== Serum lipophilic metabolites in human Crohn disease compared with non-IBD controls ==

Serum from adults with Crohn disease was compared with serum from non-IBD adults who were having colonoscopy. Crohn disease often affects the terminal ileum, where bile acids are normally reabsorbed. Lipids and other hydrophobic metabolites were measured by untargeted reversed-phase LC-MS/MS in positive ion mode.

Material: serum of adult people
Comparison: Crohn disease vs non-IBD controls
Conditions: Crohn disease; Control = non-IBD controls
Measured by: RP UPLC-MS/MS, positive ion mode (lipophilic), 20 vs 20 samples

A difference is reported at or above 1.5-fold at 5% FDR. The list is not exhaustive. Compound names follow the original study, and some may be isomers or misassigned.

Of 118 compounds compared, 15 were higher and 12 lower in “Crohn disease” than in “Control”.

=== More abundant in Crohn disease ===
name	fold_change
Cholic acid	7.2x
PE P-16:0/18:2	2.7x
PC 18:2/18:2	2.2x
PC 18:2/18:3	2.1x
PE P-18:0/18:2	2.1x
delta-Tocopherol	2x
PE 18:0/18:1	1.9x
LPC 18:3	1.9x
LPE 18:2	1.9x
LPE 18:1	1.7x
PE P-16:0/18:1	1.7x
PE P-16:0/20:4	1.6x
PE 18:1/18:2	1.6x
PE 18:0/18:2	1.6x
PE P-18:0/18:1	1.6x

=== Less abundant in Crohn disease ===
name	fold_change
CAR 14:1	3.5x
CAR 16:1	2.6x
CAR 8:0	2.4x
CAR 12:0	2.3x
CAR 6:0	2.3x
CAR 10:0	2.2x
CAR 10:1	2x
Docosahexaenoylcholine	1.9x
CAR 18:1	1.8x
CAR 14:0	1.7x
Spermidine	1.6x
CAR 18:2	1.5x

Cholic acid shows the largest rise, which may reflect disturbed enterohepatic bile acid cycling. Several ethanolamine plasmalogens and linoleate-containing phospholipids are also higher. Medium- and long-chain acylcarnitines from C6 to C18 are consistently lower, pointing to altered fatty acid oxidation or carnitine handling.